**Mus musculus Prorp (Mitochondrial ribonuclease P catalytic subunit) [Q8JZY4]**

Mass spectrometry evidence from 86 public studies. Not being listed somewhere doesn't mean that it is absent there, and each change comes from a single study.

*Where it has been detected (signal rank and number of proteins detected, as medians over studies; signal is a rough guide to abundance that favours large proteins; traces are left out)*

MIN6 cells	#1400 of 8300 (1 study)
Hoxb8 progenitor cells	#1900 of 4800 (1 study)
primary neurons	#3300 of 9200 (1 study)
hepatocytes	#2900 of 7100 (2 studies, 2200 to 3600)
Th17 cells	#2900 of 6000 (1 study)
IMG microglial cells	#3300 of 7700 (2 studies, 2300 to 4400)
cardiomyocytes	#3000 of 5800 (2 studies, 2600 to 3400)
pancreatic epithelial cells	#2900 of 5400 (1 study)
heart left ventricle	#2900 of 5000 (1 study)
spermatogonia	#3600 of 7300 (1 study)
N9 microglia	#3300 of 6300 (1 study)
cortical neurons	#3900 of 8600 (1 study)
NSC-34 cells	#3400 of 6300 (1 study)
embryonic stem cells	#3500 of 6300 (6 studies, 2000 to 5000)
colon epithelium (Mus musculus with Citrobacter rodentium)	#3500 of 6300 (1 study)
mIMCD-3 cells	#3000 of 4700 (1 study)
colon epithelial cells	#3800 of 7300 (2 studies, 3600 to 3900)
brown adipose tissue	#3300 of 5400 (2 studies, 2500 to 4000)
LLC cells	#3300 of 5500 (1 study)
kidney tubules	#3600 of 6100 (2 studies, 3500 to 3600)
spinal cord macrophages	#4300 of 8400 (1 study)
kidney	#3900 of 6600 (7 studies, 3500 to 4900)
microglia	#4200 of 7400 (1 study)
small intestine	#4000 of 6900 (1 study)
immortalized bone marrow-derived macrophages	#3600 of 5600 (2 studies, 3100 to 4200)
BV-2 cells	#4200 of 7100 (2 studies, 3100 to 5200)
liver	#4200 of 7200 (15 studies, middle half 3200 to 4900)
hematopoietic progenitor cells	#4100 of 6600 (1 study)
ML-1 cells	#4200 of 7000 (1 study)
E0771 cells	#3900 of 6000 (1 study)
Neuro-2a cells	#4300 of 7200 (2 studies, 4100 to 4500)
lymph node T cells	#4300 of 7000 (1 study)
lung fibroblasts	#4500 of 7100 (1 study)
brain	#5300 of 9400 (3 studies, 1500 to 6000)
B16-F10 cells	#4800 of 7400 (1 study)
blood progenitor cells	#5100 of 8300 (1 study)
striatum	#5300 of 8800 (1 study)
hepatoma cells	#5300 of 8600 (1 study)
CD8+ T cells	#5000 of 7700 (1 study)
gonadal white adipocytes	#5300 of 7600 (1 study)
pancreatic islets	#5700 of 8500 (2 studies, 5600 to 5800)
cerebral cortex	#5800 of 8600 (1 study)

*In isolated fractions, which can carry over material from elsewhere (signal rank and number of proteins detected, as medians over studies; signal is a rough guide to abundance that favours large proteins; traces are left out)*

brown adipose tissue, mitochondria	#1100 of 4300 (1 study)

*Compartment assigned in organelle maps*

mitochondrion	cortical neurons, liver, E14TG2a cells

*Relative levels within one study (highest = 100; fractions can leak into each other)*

kidney 100, liver 83, brain 48

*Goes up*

anti-IgM (40 h) vs naive [B cells purified from lymph nodes of adult C57BL/6 mice]: 1.6x (n=3)
anti-IgM + anti-CD40 (40 h) vs naive [B cells purified from lymph nodes of adult C57BL/6 mice]: 1.7x (n=3)
4 weeks vs 1 week of age [brain of C57BL/6J mice]: 1.9x (n=9)
CD3/CD28 activation for 24 h vs non-stimulated, empty vector [primary CD4+ T cells from mice transduced with an empty vector]: 1.7x (n=4)
CD3/CD28 activation for 48 h vs non-stimulated, empty vector [primary CD4+ T cells from mice transduced with an empty vector]: 3x (n=4)
CD3/CD28 stimulation for 48 h vs not stimulated, Foxk1 knockout [CD8+ T cells from wild-type mice]: 2.1x (n=4)
CYLD-deficient vs wild-type, day 3 of reprogramming [mouse embryonic fibroblasts and early iPSC colonies during reprogramming with Yamanaka factors]: 1.5x (n=3)
CYLD-deficient vs wild-type, day 4 of reprogramming [mouse embryonic fibroblasts and early iPSC colonies during reprogramming with Yamanaka factors]: 1.8x (n=3)
day 3 vs day 0 of reprogramming, CYLD-deficient [mouse embryonic fibroblasts and early iPSC colonies during reprogramming with Yamanaka factors]: 1.7x (n=3)
cold (5 °C) vs thermoneutral (30 °C), 3 weeks [subcutaneous white adipose tissue of male C57BL/6J mice]: 1.9x (n=5)

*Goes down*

anti-CD40 (40 h) vs naive [B cells purified from lymph nodes of adult C57BL/6 mice]: 2.1x (n=3)
germline Ucp1 knockout vs wild type [brown adipose tissue of adult mice]: 1.4x (n=8)
diet-induced obesity (high-fat diet) vs normal chow control [brown adipose tissue of adult male C57BL/6J mice]: 1.9x (n=6)
30% caloric restriction vs ad libitum feeding, both with vehicle [kidney of adult male C57Bl6 mice]: quantified only in ad libitum (n=5)
IMT vs vehicle, both on a chow diet [ultrapure mitochondria isolated from liver of adult male C57BL/6N mice on a chow diet]: 1.5x (n=3)
early diplotene vs late pachytene spermatocytes [sorted male germ cells from mouse testis]: 1.6x (n=3)

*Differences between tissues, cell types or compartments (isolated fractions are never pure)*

kidney vs brain [Mus musculus]: 2x higher (n=2)
liver vs brain [Mus musculus]: 1.7x higher (n=2)